# alveolar soft part sarcoma chromosome region, candidate 1 (zgc:110112) in Danio rerio [ENSDARP00000106509]

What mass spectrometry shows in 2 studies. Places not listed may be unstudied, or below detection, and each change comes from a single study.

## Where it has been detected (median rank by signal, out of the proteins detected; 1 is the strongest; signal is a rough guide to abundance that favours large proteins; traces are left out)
- embryo: no. 3500 of 7700 (1 study)
- atrium: no. 2900 of 5300 (1 study)
- ventricle: no. 2900 of 5000 (1 study)